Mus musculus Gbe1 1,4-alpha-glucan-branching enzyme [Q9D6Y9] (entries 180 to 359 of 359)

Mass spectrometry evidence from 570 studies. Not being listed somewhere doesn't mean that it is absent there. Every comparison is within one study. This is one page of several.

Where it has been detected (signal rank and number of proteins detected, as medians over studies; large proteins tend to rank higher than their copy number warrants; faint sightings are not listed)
T-cell blasts [rank 2400 of 4100 (1 study)]
splenic red pulp macrophages [rank 3000 of 6400 (1 study)]
N9 microglia [rank 3000 of 6300 (1 study)]
proximal colon [rank 2900 of 5900 (1 study)]
spinal cord [rank 2200 of 3500 (3 studies, 1600 to 2400)]
spleen B cells [rank 2900 of 5900 (2 studies, 2900 to 3000)]
preMegE bone marrow progenitors [rank 2500 of 4200 (1 study)]
prefrontal cortex [rank 3100 of 6300 (2 studies, 2500 to 3600)]
preCFU-E bone marrow progenitors [rank 2600 of 4400 (1 study)]
bone marrow-derived dendritic cells [rank 2200 of 3200 (1 study)]
CD8+ T cells [rank 3200 of 6800 (10 studies, middle half 2400 to 4500)]
spermatogonia [rank 3300 of 7300 (1 study)]
naive CD8+ T cells [rank 2700 of 4700 (2 studies, 2000 to 3400)]
anterior presomitic mesoderm [rank 3400 of 7500 (1 study)]
distal colon [rank 3100 of 6000 (1 study)]
NIH-3T3 cells [rank 2800 of 4900 (3 studies, 2000 to 3300)]
colon epithelial cells [rank 3500 of 7300 (2 studies, 3200 to 3800)]
ovary [rank 3400 of 6900 (2 studies, 2800 to 4000)]
testis [rank 3500 of 7200 (5 studies, 2100 to 4900)]
hippocampal neurons [rank 3500 of 7300 (2 studies, 2900 to 4200)]
small intestine [rank 3400 of 6900 (1 study)]
NSC-34 cells [rank 3300 of 6300 (1 study)]
bone marrow pro/pre-B cells [rank 2700 of 4200 (1 study)]
spinal cord stem cell cultures [rank 3700 of 7700 (1 study)]
colon (Mus musculus with Citrobacter rodentium) [rank 2900 of 4700 (1 study)]
gastric epithelial cells [rank 2800 of 4400 (1 study)]
pancreatic cancer organoids [rank 3100 of 5100 (1 study)]
intestinal crypts [rank 2700 of 4100 (1 study)]
cortical neurons [rank 3600 of 6900 (3 studies, 3500 to 4400)]
somites [rank 3800 of 7500 (1 study)]
Hepa 1-6 cells [rank 3900 of 7800 (1 study)]
Paneth cells (Mus musculus with Salmonella enterica) [rank 3000 of 4600 (1 study)]
Paneth cells [rank 3100 of 4600 (1 study)]
ileum [rank 3600 of 6100 (1 study)]
embryonic fibroblasts [rank 3900 of 6900 (8 studies, middle half 3300 to 4300)]
neocortex [rank 3300 of 5100 (1 study)]
marginal zone B cells [rank 3300 of 4900 (1 study)]
splenic marginal zone B cells [rank 3300 of 4900 (1 study)]
C2C12 myotubes [rank 3400 of 5400 (2 studies, 2600 to 4200)]
cortical neurons (Mus musculus with West Nile virus) [rank 3400 of 4800 (1 study)]
embryonic cerebral cortex [rank 3800 of 6200 (2 studies, 3000 to 4600)]
intestine [rank 3800 of 6200 (2 studies, 2600 to 5100)]
primary neurons [rank 5100 of 9200 (1 study)]
pancreatic cancer cells [rank 4800 of 7100 (1 study)]
embryo head [rank 4900 of 7400 (1 study)]
hepatoma cells [rank 5600 of 8600 (1 study)]

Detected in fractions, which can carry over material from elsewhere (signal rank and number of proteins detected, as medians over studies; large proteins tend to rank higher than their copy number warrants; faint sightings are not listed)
liver, cytoplasm [rank 320 of 6600 (1 study)]
liver, post-nuclear supernatant [rank 280 of 3800 (1 study)]
bone marrow neutrophils, neutrophil extracellular traps [rank 330 of 4600 (1 study)]
gastrocnemius muscle, soluble fraction [rank 360 of 4300 (1 study)]
liver, extracellular vesicles [rank 210 of 1400 (1 study)]
liver, nuclear extract [rank 480 of 6500 (1 study)]
liver, membranes [rank 360 of 3500 (1 study)]
bone marrow neutrophils, neutrophil extracellular traps (Mus musculus with SFTS virus) [rank 400 of 4200 (1 study)]
skeletal muscle, cytosol [rank 260 of 1500 (1 study)]
hepatocytes, culture medium [rank 260 of 1400 (1 study)]
skeletal muscle, soluble fraction [rank 500 of 3100 (1 study)]
gonadal white adipocytes, culture medium [rank 750 of 6900 (1 study)]
retina outer nuclear layer, outer nuclear layer [rank 520 of 3200 (1 study)]
brain microvessels, microvascular fragments [rank 1000 of 9100 (1 study)]
liver, mitochondria [rank 640 of 2700 (1 study)]
primary hepatocytes, culture medium [rank 680 of 2900 (1 study)]
astrocytes, culture medium [rank 800 of 3400 (1 study)]
cancer-associated fibroblasts, culture medium [rank 900 of 3400 (1 study)]
heart, membranes [rank 1100 of 4900 (1 study)]
heart left ventricle, soluble fraction [rank 1000 of 3800 (1 study)]
bone marrow, cytoplasm [rank 1400 of 7300 (1 study)]
retina photoreceptor segments, photoreceptor segments [rank 910 of 3000 (1 study)]

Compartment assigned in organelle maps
cytosol [kidney, liver, tibialis anterior muscle]

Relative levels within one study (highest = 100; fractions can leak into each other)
4-cell embryo 100, 2-cell embryo 98, morula 89, germinal vesicle oocytes 87, down to blastocyst 10
liver 100, kidney 20, brain 15
4-cell embryo 100, late 2-cell embryo 94, 8-cell embryo 91, MII oocytes 90, down to blastocyst 31
cultured microglia 100, microglia 61, BV-2 cells 42
liver 100, kidney 29, brain 24
liver 100, heart 89, skeletal muscle 87, gonadal adipose tissue 81, down to kidney 15
paw skin 100, sciatic nerve 73, dorsal root ganglion 37, dorsal spinal cord 34
fractions of neural stem cells: cytosol 100, whole 41, nucleus 5

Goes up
Lactobacillus reuteri lysate vs untreated, day 2 of differentiation, in 3T3-L1 adipocytes differentiated in culture: 1.7x (n=4)
MYCi361 vs untreated, both activated, in primary B cells from mouse lymph nodes: 1.5x (n=3)
FOXO inhibitor vs none, both with L-carnitine under mTOR inhibitor for 5 days, in single pre-implantation mouse embryos: 1.7x (n=5)
muscle-specific Taz knockout vs wild type, both on high-fat control diet, in gastrocnemius muscle of adult male mice: 1.7x (n=5)
muscle-specific Taz knockout vs wild type, both on high-fat diet with fish oil, in gastrocnemius muscle of adult male mice: 1.6x (n=4)
COX10 knockout vs wild type, in gastrocnemius muscle of adult male mice: 2.8x (n=3)
medium from Atg7 knockout adipocytes vs medium from wild type adipocytes, both on high-fat diet, in medium conditioned for 24 h by gonadal white adipose tissue adipocytes from high-fat-diet-fed mice: 1.8x (n=4)
heterozygous Chchd10 mutant knock-in vs wild type, in heart tissue of mice: 4.3x (n=4)
cardiac-specific Cox10 knockout vs wild type, in heart of young mice: 1.8x (n=5)
day 4 neutrophils vs day 0 progenitors, control cells, in neutrophils differentiated from mouse Hoxb8 cells for 4 days vs mouse Hoxb8 cell-derived progenitors, before differentiation: 10x (n=3)
LPS (24 h) vs untreated, in wild type cells, in immortalized adult-derived mouse microglial (IMG) cells: 1.6x (n=3)
extracellular Kdo2-lipid A (1 ng/mL, 24 h) vs untreated, in immortalized bone-marrow-derived macrophages from mice: 1.5x (n=3)
transfected Kdo2-lipid A (1 ng/mL, 24 h) vs untreated, in immortalized bone-marrow-derived macrophages from mice: 1.5x (n=3)
differentiated enterocyte-like state (Wnt inhibition with IWP-2) vs crypt-like state (Wnt stimulation with CHIR99021), in mini-gut organoids grown from mouse Lgr5+ intestinal stem cells in Matrigel: quantified only in differentiated (n=3)
differentiated (Wnt inhibition, IWP-2) vs crypt-like (Wnt stimulation, CHIR99021), in mini-gut organoids grown in Matrigel from mouse Lgr5+ intestinal stem cells: quantified only in Differentiated (n=3)
4 weeks vs 1 week of age, in kidney of C57BL/6J mice: 1.9x (n=10)
ethanol vs untreated, in Bbs4 knockout cells, in mouse kidney medullary (KM) cells: quantified only in Bbs4 KO EtOH (n=3)
Slc6a6 (TauT) knockout vs wild type, in Lin-negative leukemia stem cells sorted from spleens of leukemic mice: 2.8x (n=5)
hepatocyte-specific HyD-LIR-Venus expression (Alb-Cre) vs HyD-LIR flox/flox control without Cre, in livers of 5-week-old HyD-LIR flox/flox mice: 3.5x
NPLC0393 vs no NPLC0393, both with CCl4, in liver of male C57BL/6 mice: 1.5x (n=3)
4 weeks vs 1 week of age, in liver of C57BL/6J mice: 3.2x (n=10)
hepatocyte-specific Atg7 knockout vs control, in cytoplasmic fraction of livers from 3-month-old C57BL/6 mice: 2x
hepatocyte Atg7 knockout with p62 S351A vs control, in cytoplasmic fraction of livers from 3-month-old C57BL/6 mice: 1.9x
HCC recurrence vs no recurrence, in distant normal liver tissue of mice with hepatocellular carcinoma: 1.5x (n=7)
Neisseria OMVs (50 µg/mL, 24 h) vs PBS, in mouse macrophages in culture: 2.1x (n=3)
Ndufs4 knockout vs non-targeting control, in allograft tumors of mouse melanoma cells grown in C57BL/6 mice: 1.3x (n=4)
tirapazamine-resistant subline (kept in 5 µM tirapazamine) vs parental line, in mouse MH22a hepatoma cells: 2x (n=3)
valinomycin with oleic acid vs valinomycin alone, in mouse NIH-3T3 fibroblasts: quantified only in Valinomycin + oleic acid (n=3)
anoxia vs normoxia, both in soft collagen matrix, in NIH 3T3 mouse fibroblasts embedded in 3D collagen type I matrices: 2.3x (n=3)
anoxia vs normoxia, both in stiff collagen matrix, in NIH 3T3 mouse fibroblasts embedded in 3D collagen type I matrices: 2x (n=3)
postnatal day 5 vs day 2, in oocytes isolated from mouse ovaries: 2.7x (n=6)
overfeeding-induced obesity vs ad libitum obesity, in conditioned medium from ex vivo cultured perigonadal adipose tissue of adult male C57BL/6J mice: 2.1x (n=5)
4 weeks vs 1 week of age, in spleen of C57BL/6J mice: 1.7x (n=10)
cold (5 °C) vs thermoneutral (30 °C), 3 weeks, in subcutaneous white adipose tissue of male C57BL/6J mice: 2.8x (n=5)
hypoxia vs normoxia, wild type, in murine T cells: 1.9x (n=4)
exercise training vs sedentary, in triceps muscle of mice: 1.6x (n=5)
5% protein vs 20% protein diet, both high-carbohydrate, wild type, in white adipose tissue of mice: 2.4x (n=4)

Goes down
LPS + IL-4 stimulation vs naive, in primary B cells from mouse lymph nodes, activated in culture: 4.1x (n=3)
activated vs naive, in primary B cells from mouse lymph nodes: 1.8x (n=3)
LPS and IL-4 (24 h) vs naive, in CD19+ B cells sorted from lymph nodes of adult C57BL/6 mice: 1.5x (n=3)
anti-CD40 + IL-4 (40 h) vs naive, in B cells purified from lymph nodes of adult C57BL/6 mice: 2.3x (n=3)
anti-IgM (40 h) vs naive, in B cells purified from lymph nodes of adult C57BL/6 mice: 2.3x (n=3)
anti-IgM + anti-CD40 (40 h) vs naive, in B cells purified from lymph nodes of adult C57BL/6 mice: 1.8x (n=3)
anti-IgM + anti-CD40 + IL-4 (40 h) vs naive, in B cells purified from lymph nodes of adult C57BL/6 mice: 1.7x (n=3)
anti-IgM + IL-4 (40 h) vs naive, in B cells purified from lymph nodes of adult C57BL/6 mice: 1.8x (n=3)
blastocyst vs full-grown oocyte, in blastocysts from C57BL/6J female x PWK/PhJ male mice, cultured in vitro from 8-cell embryos vs full-grown oocytes of C57BL/6J female mice: 25x (n=2)
chronic inflammation vs control, in CD11b-low precursors, in Ly6C-high CD11b-low monocytes (homeostatic osteoclast precursors) sorted from bone marrow of mice: 1.5x (n=4)
Candida albicans infection (5 days) vs PBS injection, in flow-sorted bone marrow neutrophils of adult mice: 1.7x (n=3)
high-fat diet vs normal chow diet, in interscapular brown adipose tissue of mice: 1.8x (n=4)
CD3/CD28 activation for 24 h vs non-stimulated, empty vector, in primary CD4+ T cells from mice transduced with an empty vector: 1.7x (n=4)
CD3/CD28 activation for 48 h vs non-stimulated, empty vector, in primary CD4+ T cells from mice transduced with an empty vector: 2.7x (n=4)
CD3/CD28 stimulation for 48 h vs not stimulated, Foxk1 knockout, in CD8+ T cells from wild-type mice: 2.4x (n=4)
wild-type C. rodentium-attached cells (6 dpi) vs uninfected, in EpCAM+ colonic epithelial cells sorted from distal colon of C57BL/6 mice: 4.2x (n=3)
CRM12 C. rodentium-attached cells (6 dpi) vs uninfected, in EpCAM+ colonic epithelial cells sorted from distal colon of C57BL/6 mice: 3.8x (n=3)
C. rodentium-attached vs non-attached cells, CRM12 infection at 6 dpi, in EpCAM+ colonic epithelial cells sorted from distal colon of C57BL/6 mice: 1.6x (n=3)
Usp30 knockout vs wild type, IL-2 maintained, in in vitro activated cytotoxic T lymphocytes from mouse, maintained in IL-2: 1.6x (n=4)
Usp30 knockout vs wild type, both restimulated with anti-CD3 for 4.5 h plus cycloheximide, in in vitro activated cytotoxic T lymphocytes from mouse, maintained in IL-2: 1.6x (n=4)
Hpb infection (day 14) vs naive, in mast cell ST2 cKO mice, in duodenum of adult MCPT5Cre x ST2f/f mast cell ST2 conditional knockout mice: 1.8x (n=4)
CYLD-deficient vs wild-type, day 3 of reprogramming, in mouse embryonic fibroblasts and early iPSC colonies during reprogramming with Yamanaka factors: 1.9x (n=3)
wild-type LSD1 rescue vs Lsd1 knockout, in mouse CCE embryonic stem cells: 1.3x (n=4)
8 weeks high-fat diet vs 8 weeks regular chow, in epididymal visceral white adipose tissue of mice: 3.8x (n=5)
4 weeks high-fat diet then 4 weeks chow vs 8 weeks regular chow, in epididymal visceral white adipose tissue of mice: 3.3x (n=5)
LPS (6 h) vs untreated, in immortalized mouse macrophages (wild type): 1.8x (n=3)
LPS (6 h) vs untreated, in MARCKS knockout cells, in immortalized mouse macrophages with CRISPR MARCKS knockout: 2.7x (n=3)
wild-type Citrobacter rodentium infection vs uninfected, in intestinal epithelial cells isolated from the colon of mice: 2.4x (n=2)
Foxn1 overexpression vs GFP control, both in hypoxia, in cultured mouse keratinocytes co-cultured with dermal fibroblasts: 1.5x
unilateral ureteral obstruction vs sham operation, in kidney of adult mice: 1.5x (n=5)
DEN-induced tumor vs saline-treated liver, in mitochondria isolated from liver of adult C3H/HeJ mice: 5.3x (n=8)
CCl4 vs olive oil control, in liver of male C57BL/6 mice: 1.4x (n=3)
hepatocyte Tsc1 knockout with RagA GTP vs wild type, in livers of adult female mice after 24 h fasting: 1.9x (n=4)
liver-specific Lonp1 knockout vs wild type, in liver of mice: 3.3x (n=3)
p62 T352A knock-in vs p62 wild type, both with hepatocyte Atg7 knockout, in cytoplasmic fraction of livers from 3-month-old C57BL/6 mice: 2x
long-acting glucagon analogue vs vehicle, chow diet, in liver of mice: 3x (n=4)
long-acting glucagon analogue vs vehicle, wild type on high-fat diet, in liver of mice: 2.1x (n=4)
32 °C vs 37 °C, both in 350 mOsm/l medium, in quiescent primary lung fibroblasts from mice, grown to confluence in culture: 1.4x (n=2)
Pkp2 conditional knockout vs control, in right ventricle of mice: 1.4x (n=5)
smooth muscle-specific LRP1 knockout vs wild type, in superior mesenteric artery of 14-week-old mice: quantified only in wild type (n=4)
Stat3 S727 mutant vs wild type, in in vitro differentiated Th17 T cells from mouse: 2.1x (n=4)
high-fat diet vs control diet, in visceral white adipose tissue of adult male C57BL/6 mice: 1.8x (n=6)
high-fat diet in low responders vs control diet, in visceral white adipose tissue of adult male C57BL/6 mice: 1.6x (n=6)

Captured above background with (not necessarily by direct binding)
BMAL1 pull-down vs IgG control, ZT4, in chromatin immunoprecipitates from formaldehyde-crosslinked lung of C57BL/6N mice: 2.4x (n=3)
CLOCK pull-down vs IgG control, ZT4, in chromatin immunoprecipitates from formaldehyde-crosslinked lung of C57BL/6N mice: 2.5x (n=3)
BMAL1 pull-down vs IgG control, ZT7, in chromatin immunoprecipitates from formaldehyde-crosslinked lung of C57BL/6N mice: 2.3x (n=3)
APEX2 labeling vs APEX2-negative control, in streptavidin pull-downs from medial forebrain bundle of adult mice with APEX2 expressed in dopaminergic neurons: quantified only in MFB APEX2 (n=4)
APEX2 labeling vs APEX2-negative control, in streptavidin pull-downs from striatum of adult mice with APEX2 expressed in dopaminergic neurons: quantified only in Str APEX2 (n=4)
Anxa1-Cre APEX2 pull-down vs Cre-negative control, Lrrk2 G2019S vehicle, in streptavidin pull-downs of APEX2-biotinylated proteins from the striatum of adult mice with Anxa1-Cre-targeted dopamine axons: quantified only in G2019S vehicle (n=3)

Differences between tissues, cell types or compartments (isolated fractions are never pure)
isolated brain endothelial cells vs full brain tissue, in Mus musculus: 2.4x higher (n=4)
distal vs proximal colon epithelium, in Mus musculus: 1.7x higher (n=4)
kidney vs brain, in Mus musculus: 1.3x higher (n=2)
kidney vs liver, ZT4, in Mus musculus nuclear extract: 9.1x lower (n=3)
kidney vs liver, ZT7, in Mus musculus nuclear extract: 6.5x lower (n=3)
kidney vs liver, ZT10, in Mus musculus nuclear extract: 5.7x lower (n=3)
liver vs brain, in Mus musculus: 6.6x higher (n=2)
liver vs brain, in Mus musculus: 4.1x higher (n=2)
lung vs liver, ZT7, in Mus musculus nuclear extract: 9.2x lower (n=3)
lung vs liver, ZT10, in Mus musculus nuclear extract: 17x lower (n=3)
nucleus vs whole cell input, in mouse neural stem cells: 7.8x lower (n=4)
nucleus vs cytosol, in mouse neural stem cells: 19x lower (n=4)
podocytes vs endothelial cells, in Mus musculus: 1.8x higher (n=5)
outer nuclear layer vs photoreceptor segments, in control mice, in Mus musculus: 2.1x higher (n=6)
thymus vs spleen, in Mus musculus: 1.9x lower (n=3)

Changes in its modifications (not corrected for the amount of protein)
K578 ubiquitination (K-ε-GG remnant) (Q9D6Y9): high-fat diet vs low-fat diet, in liver of mice: 2.3x higher (n=5)
S82 phosphorylation (Q9D6Y9): 32 °C vs 37 °C, both in 350 mOsm/l medium, in quiescent primary lung fibroblasts from mice, grown to confluence in culture: 1.6x lower (n=2)